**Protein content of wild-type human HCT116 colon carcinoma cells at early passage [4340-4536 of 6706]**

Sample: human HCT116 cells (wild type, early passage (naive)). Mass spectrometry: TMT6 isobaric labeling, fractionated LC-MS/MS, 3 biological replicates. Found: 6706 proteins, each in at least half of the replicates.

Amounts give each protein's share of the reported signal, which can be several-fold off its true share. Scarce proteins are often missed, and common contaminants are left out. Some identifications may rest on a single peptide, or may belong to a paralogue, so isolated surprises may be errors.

Protein LSM12 homolog (LSM12) [K7ELG9]: 38 ppm; Syntenin-1 (SDCBP) [B4DHN5]: 38 ppm; Vacuolar protein sorting-associated protein 41 homolog (VPS41) [P49754]: 38 ppm; Protein numb homolog (NUMB) [P49757]: 38 ppm; Protein zyg-11 homolog B (ZYG11B) [A8DPD7]: 38 ppm; Actin-related protein 8 (ACTR8) [Q9H981]: 38 ppm; Immunoglobulin superfamily member 3 (IGSF3) [O75054]: 38 ppm; TATA-box-binding protein (TBP) [P20226]: 38 ppm; Glycerol-3-phosphate acyltransferase 4 (GPAT4) [Q86UL3]: 38 ppm; Tetratricopeptide repeat protein 12 (TTC12) [A8MTE9]: 38 ppm, found in 2 of 3; Malignant T-cell-amplified sequence 1 (MCTS1) [Q9ULC4]: 38 ppm; Neugrin (NGRN) [Q9NPE2]: 37 ppm; tRNA (guanine-N(7)-)-methyltransferase (METTL1) [Q9UBP6]: 37 ppm; Importin subunit alpha-3 (KPNA4) [O00629]: 37 ppm; Protein Niban 1 (NIBAN1) [Q9BZQ8]: 37 ppm; Acid sphingomyelinase-like phosphodiesterase 3b (SMPDL3B) [Q92485]: 37 ppm; Lysine-specific demethylase 5C (KDM5C) [P41229]: 37 ppm.
STEAP1 protein (STEAP1) [Q9UHE8]: 37 ppm; IQ motif and SEC7 domain-containing protein 1 (IQSEC1) [A0A0C4DGT3]: 37 ppm; UV excision repair protein RAD23 homolog A (RAD23A) [P54725]: 37 ppm; Transforming growth factor-beta receptor-associated protein 1 (TGFBRAP1) [Q8WUH2]: 37 ppm; Lipoma-preferred partner (LPP) [A0A087WZF1]: 37 ppm; Serine/threonine-protein kinase Nek4 (NEK4) [P51957]: 37 ppm, found in 2 of 3; Insulin receptor (INSR) [P06213]: 37 ppm; Protein PAT1 homolog 1 (PATL1) [Q86TB9]: 37 ppm; Polyhomeotic-like protein 3 (PHC3) [Q8NDX5]: 37 ppm; Nonsense-mediated mRNA decay factor SMG5 (SMG5) [Q9UPR3]: 37 ppm, found in 2 of 3; 12S rRNA N(4)-cytidine methyltransferase METTL15 (METTL15) [A6NJ78]: 37 ppm; Metastasis-associated protein MTA3 (MTA3) [E7EQY4]: 37 ppm; ATP-dependent DNA helicase Q4 (RECQL4) [O94761]: 37 ppm; Serine/threonine-protein phosphatase 4 regulatory subunit 3B (PPP4R3B) [Q5MIZ7]: 37 ppm, found in 2 of 3; Claudin-3 (CLDN3) [O15551]: 37 ppm, found in 2 of 3; Glutathione peroxidase (GPX4) [A0A087WT12]: 37 ppm; Zinc finger and BTB domain-containing protein 21 (ZBTB21) [Q9ULJ3]: 37 ppm.
DNA-binding protein RFX5 (RFX5) [F8W689]: 37 ppm; Eukaryotic translation initiation factor 1b (EIF1B) [O60739]: 37 ppm; Lysosomal acid lipase/cholesteryl ester hydrolase (LIPA) [A0A0A0MT32]: 37 ppm, found in 2 of 3; Guided entry of tail-anchored proteins factor CAMLG (CAMLG) [P49069]: 37 ppm, found in 2 of 3; Kin of IRRE-like protein 1 (KIRREL) [B4DN67]: 37 ppm; CCR4-NOT transcription complex subunit 11 (CNOT11) [Q9UKZ1]: 37 ppm; SPRY domain-containing protein 7 (SPRYD7) [Q5W111]: 37 ppm; Protein SYNJ2BP-COX16 (SYNJ2BP) [A0A087WYV9]: 37 ppm; NDRG family member 3, isoform CRA_c (NDRG3) [Q5TH30]: 37 ppm; Protein YIPF6 (YIPF6) [Q96EC8]: 37 ppm; Pantothenate kinase 2, mitochondrial (PANK2) [Q9BZ23]: 37 ppm, found in 2 of 3; Proline and serine-rich protein 2 (PROSER2) [Q86WR7]: 37 ppm, found in 2 of 3; Fibrosin-1-like protein (FBRSL1) [Q9HCM7]: 37 ppm, found in 2 of 3; Very long chain fatty acid elongase 1 (ELOVL1) [Q9BW60]: 37 ppm; Eyes absent homolog (EYA3) [B1APR7]: 37 ppm; Junction-mediating and -regulatory protein (JMY) [Q8N9B5]: 37 ppm; KH homology domain-containing protein 4 (KHDC4) [Q7Z7F0]: 37 ppm.
Mitochondrial ubiquitin ligase activator of NFKB 1 (MUL1) [Q969V5]: 37 ppm; Scaffold attachment factor B2 (SAFB2) [Q14151]: 37 ppm; Protein lin-9 homolog (LIN9) [C9J5J4]: 37 ppm, found in 2 of 3; Retinoblastoma-like protein 1 (RBL1) [P28749]: 37 ppm; alpha-1,2-Mannosidase (MAN1B1) [H0YG20]: 37 ppm; Oral-facial-digital syndrome 1 protein (OFD1) [A6NF31]: 37 ppm, found in 2 of 3; Proto-oncogene c-Rel (REL) [Q04864]: 37 ppm; Sushi domain-containing protein 2 (SUSD2) [Q9UGT4]: 37 ppm; Putative divalent cation/proton antiporter TMEM165 (TMEM165) [Q9HC07]: 37 ppm; RAD51-associated protein 1 (RAD51AP1) [Q96B01]: 37 ppm, found in 2 of 3; Ubiquitin carboxyl-terminal hydrolase 28 (USP28) [Q96RU2]: 37 ppm; Terminal uridylyltransferase 4 (TUT4) [Q5TAX3]: 36 ppm, found in 2 of 3; Protein unc-13 homolog B (UNC13B) [B1AM27]: 36 ppm; Torsin-4A (TOR4A) [Q9NXH8]: 36 ppm; Transcriptional regulator protein Pur-beta (PURB) [Q96QR8]: 36 ppm, found in 2 of 3; Diphthine--ammonia ligase (DPH6) [Q7L8W6]: 36 ppm; Tetratricopeptide repeat protein 9C (TTC9C) [Q8N5M4]: 36 ppm.
ER membrane protein complex subunit 6 (EMC6) [Q9BV81]: 36 ppm, found in 2 of 3; Putative GTP-binding protein 6 (GTPBP6) [O43824]: 36 ppm; Holliday junction recognition protein (HJURP) [C9JWC4]: 36 ppm; Protein Shroom2 (SHROOM2) [Q13796]: 36 ppm; 18S rRNA aminocarboxypropyltransferase (TSR3) [Q9UJK0]: 36 ppm; RNA-binding protein 4 (RBM4) [Q9BWF3]: 36 ppm; Non-histone chromosomal protein HMG-14 (HMGN1) [F2Z2W6]: 36 ppm; StAR-related lipid transfer protein 7, mitochondrial (STARD7) [Q9NQZ5]: 36 ppm; Solute carrier family 12 member 4 (SLC12A4) [Q9UP95]: 36 ppm; Nectin-3 (NECTIN3) [Q9NQS3]: 36 ppm; Protein phosphatase 1D (PPM1D) [O15297]: 36 ppm; Transmembrane protein 223 (TMEM223) [A0PJW6]: 36 ppm; Cytochrome b-245 light chain (CYBA) [P13498]: 36 ppm; Phosducin-like protein (PDCL) [Q13371]: 36 ppm; Cytosolic Fe-S cluster assembly factor NUBP2 (NUBP2) [Q9Y5Y2]: 36 ppm; Vacuolar protein sorting-associated protein 72 homolog (VPS72) [Q15906]: 36 ppm; ERBB receptor feedback inhibitor 1 (ERRFI1) [Q9UJM3]: 36 ppm.
Protein FAM210A (FAM210A) [K7EK00]: 36 ppm; Trafficking protein particle complex subunit 1 (TRAPPC1) [Q9Y5R8]: 36 ppm, found in 2 of 3; Poly(A) polymerase gamma (PAPOLG) [Q9BWT3]: 36 ppm; 2-methoxy-6-polyprenyl-1,4-benzoquinol methylase, mitochondrial (COQ5) [Q5HYK3]: 36 ppm; Ankyrin repeat domain-containing protein 50 (ANKRD50) [Q9ULJ7]: 36 ppm; E3 ubiquitin-protein ligase XIAP (XIAP) [P98170]: 36 ppm; Keratinocyte differentiation factor 1 (KDF1) [Q8NAX2]: 36 ppm; Small ribosomal subunit protein uS11m (MRPS11) [P82912]: 36 ppm; Antiviral innate immune response receptor RIG-I (RIGI) [O95786]: 36 ppm; MOB kinase activator 3A (MOB3A) [Q96BX8]: 36 ppm; Interferon regulatory factor 6 (IRF6) [O14896]: 36 ppm; BRI3-binding protein (BRI3BP) [Q8WY22]: 36 ppm; Rab-like protein 3 (RABL3) [Q5HYI8]: 36 ppm; Peptidyl-prolyl cis-trans isomerase C (PPIC) [P45877]: 36 ppm, found in 2 of 3; Transmembrane protein 70, mitochondrial (TMEM70) [Q9BUB7]: 36 ppm, found in 2 of 3; Phosphatidate cytidylyltransferase, mitochondrial (TAMM41) [Q96BW9]: 35 ppm; ARL14 effector protein (ARL14EP) [Q8N8R7]: 35 ppm.
Translocating chain-associated membrane protein 2 (TRAM2) [Q15035]: 35 ppm; Chromodomain-helicase-DNA-binding protein 6 (CHD6) [Q8TD26]: 35 ppm; Derlin (DERL1) [B4E1G1]: 35 ppm; Protein UXT (UXT) [Q9UBK9]: 35 ppm; Disks large-associated protein 4 (DLGAP4) [Q9Y2H0]: 35 ppm, found in 2 of 3; Ragulator complex protein LAMTOR3 (LAMTOR3) [Q9UHA4]: 35 ppm; BTB/POZ domain-containing protein 2 (BTBD2) [Q9BX70]: 35 ppm; PRKR-interacting protein 1 (PRKRIP1) [Q9H875]: 35 ppm; RAF proto-oncogene serine/threonine-protein kinase (RAF1) [P04049]: 35 ppm; Fanconi anemia group A protein (FANCA) [O15360]: 35 ppm; Ras-related protein Rab-43 (RAB43) [Q86YS6]: 35 ppm; tRNA pseudouridine(38/39) synthase (PUS3) [Q9BZE2]: 35 ppm; Ubiquitin-conjugating enzyme E2 C (UBE2C) [O00762]: 35 ppm, found in 2 of 3; Acyl-CoA:lysophosphatidylglycerol acyltransferase 1 (LPGAT1) [Q92604]: 35 ppm; Complement decay-accelerating factor (CD55) [B1AP13]: 35 ppm; Peroxisomal membrane protein PMP34 (SLC25A17) [O43808]: 35 ppm, found in 2 of 3; Centrosome and spindle pole-associated protein 1 (CSPP1) [Q1MSJ5]: 35 ppm.
Adaptin ear-binding coat-associated protein 2 (NECAP2) [Q9NVZ3]: 35 ppm; Copine-8 (CPNE8) [Q86YQ8]: 35 ppm; Trafficking protein particle complex subunit 10 (TRAPPC10) [P48553]: 35 ppm; Exosome complex component RRP46 (EXOSC5) [Q9NQT4]: 35 ppm, found in 2 of 3; Methyl-CpG-binding domain protein 1 (MBD1) [Q9UIS9]: 35 ppm; Putative deoxyribonuclease TATDN3 (TATDN3) [E9PP81]: 35 ppm, found in 2 of 3; Proline-rich protein 11 (PRR11) [Q96HE9]: 35 ppm, found in 2 of 3; Integrin beta-5 (ITGB5) [P18084]: 35 ppm; KAT8 regulatory NSL complex subunit 3 (KANSL3) [Q9P2N6]: 35 ppm; Adhesion G-protein coupled receptor G6 (ADGRG6) [Q86SQ4]: 35 ppm, found in 2 of 3; Histone H2A type 2-B (H2AC21) [Q8IUE6]: 35 ppm; Protein arginine N-methyltransferase 7 (PRMT7) [Q9NVM4]: 35 ppm; Myotubularin-related protein 12 (MTMR12) [Q9C0I1]: 35 ppm; Visinin-like protein 1 (VSNL1) [P62760]: 35 ppm; Cytosolic phospholipase A2 (PLA2G4A) [P47712]: 35 ppm; Neurogenic locus notch homolog protein 2 (NOTCH2) [Q04721]: 34 ppm; C2 domain-containing protein 5 (C2CD5) [Q86YS7]: 34 ppm.
Zinc finger protein 787 (ZNF787) [Q6DD87]: 34 ppm; DNA replication ATP-dependent helicase/nuclease DNA2 (DNA2) [P51530]: 34 ppm; Nucleolus and neural progenitor protein (NEPRO) [Q6NW34]: 34 ppm; Mitogen-activated protein kinase kinase kinase kinase 5 (MAP4K5) [Q9Y4K4]: 34 ppm, found in 2 of 3; Metal-response element-binding transcription factor 2 (MTF2) [Q9Y483]: 34 ppm; Steroid receptor RNA activator 1 (SRA1) [Q9HD15]: 34 ppm; Homologous-pairing protein 2 homolog (PSMC3IP) [Q9P2W1]: 34 ppm; Geranylgeranyl transferase type-1 subunit beta (PGGT1B) [P53609]: 34 ppm; Glutathione S-transferase 3, mitochondrial (MGST3) [O14880]: 34 ppm; BolA-like protein 2 (BOLA2) [Q9H3K6]: 34 ppm; RNA-binding protein Nova-2 (NOVA2) [Q9UNW9]: 34 ppm; Ubiquitin carboxyl-terminal hydrolase 32 (USP32) [Q8NFA0]: 34 ppm; Protein kinase C iota type (PRKCI) [P41743]: 34 ppm; Cytochrome c oxidase subunit 7B, mitochondrial (COX7B) [P24311]: 34 ppm; Protein TSSC1 (TSSC1) [A8MUM1]: 34 ppm; DNA replication factor Cdt1 (CDT1) [Q9H211]: 34 ppm; Protein FAM204A (FAM204A) [F2Z2Y3]: 34 ppm.
Mothers against decapentaplegic homolog 2 (SMAD2) [Q15796]: 34 ppm; Pre-B-cell leukemia transcription factor 2 (PBX2) [P40425]: 34 ppm, found in 2 of 3; CCR4-NOT transcription complex subunit 4 (CNOT4) [O95628]: 34 ppm; Alpha-(1,6)-fucosyltransferase (FUT8) [Q9BYC5]: 34 ppm; Mitochondrial import receptor subunit TOM5 homolog (TOMM5) [F8W8Z9]: 34 ppm; Putative peripheral benzodiazepine receptor-related protein (TSPO) [B1AH87]: 34 ppm; Zinc finger protein RFP (TRIM27) [P14373]: 34 ppm; Rotatin (RTTN) [Q86VV8]: 34 ppm; Potassium-transporting ATPase alpha chain 2 (ATP12A) [P54707]: 34 ppm, found in 2 of 3; Thiosulfate:glutathione sulfurtransferase (TSTD1) [Q8NFU3]: 34 ppm; DDB1- and CUL4-associated factor 11 (DCAF11) [Q8TEB1]: 34 ppm; Mitogen-activated protein kinase 9 (MAPK9) [P45984]: 34 ppm; Nucleolar protein of 40 kDa (ZCCHC17) [A0A087WXF8]: 34 ppm; E3 ubiquitin-protein ligase RNF220 (RNF220) [Q5TDE7]: 34 ppm; Probable RNA-binding protein EIF1AD (EIF1AD) [Q8N9N8]: 34 ppm; SRC kinase-signaling inhibitor 1 (SRCIN1) [A0A087X165]: 34 ppm; Thymidine phosphorylase (TYMP) [C9JGI3]: 34 ppm.
Cyclin-dependent kinase 16 (CDK16) [A0A087WZU2]: 34 ppm, found in 2 of 3; ATP synthase F(0) complex subunit C1, mitochondrial (ATP5MC1) [D6R9H7]: 34 ppm; Caveolin (CAV2) [E9PCT3]: 34 ppm; Tensin-4 (TNS4) [Q8IZW8]: 34 ppm; Protein S100-A16 (S100A16) [Q96FQ6]: 34 ppm; Schlafen family member 5 (SLFN5) [Q08AF3]: 34 ppm; Low density lipoprotein receptor adapter protein 1 (LDLRAP1) [Q5SW96]: 34 ppm, found in 2 of 3; Histone chaperone ASF1A (ASF1A) [Q9Y294]: 34 ppm; Denticleless protein homolog (DTL) [F5GZ90]: 34 ppm; Pre-mRNA-splicing factor SPF27 (BCAS2) [O75934]: 33 ppm, found in 2 of 3; Dynein axonemal heavy chain 7 (DNAH7) [Q8WXX0]: 33 ppm, found in 2 of 3; Ecotropic viral integration site 5 protein homolog (EVI5) [O60447]: 33 ppm; Haloacid dehalogenase-like hydrolase domain-containing protein 3 (HDHD3) [Q9BSH5]: 33 ppm; Tudor domain-containing protein 3 (TDRD3) [Q9H7E2]: 33 ppm; Programmed cell death protein 2-like (PDCD2L) [Q9BRP1]: 33 ppm; Cyclin-C (CCNC) [E5RFK5]: 33 ppm; Thioredoxin-related transmembrane protein 4 (TMX4) [Q9H1E5]: 33 ppm.
Protein ABHD14B (ABHD14B) [F8W9U3]: 33 ppm; Dymeclin (DYM) [Q7RTS9]: 33 ppm; Receptor protein-tyrosine kinase (ERBB2) [B4DTR1]: 33 ppm; 3-beta-hydroxysteroid-Delta(8),Delta(7)-isomerase (EBP) [Q15125]: 33 ppm; tRNA N(3)-cytidine methyltransferase METTL2B (METTL2B) [Q6P1Q9]: 33 ppm; Mitotic spindle assembly checkpoint protein MAD2B (MAD2L2) [B1AK44]: 33 ppm; EKC/KEOPS complex subunit LAGE3 (LAGE3) [Q14657]: 33 ppm; Pogo transposable element with KRAB domain (POGK) [Q9P215]: 33 ppm, found in 2 of 3; Probable ATP-dependent RNA helicase DHX35 (DHX35) [Q5THR1]: 33 ppm; CST complex subunit STN1 (STN1) [Q9H668]: 33 ppm, found in 2 of 3.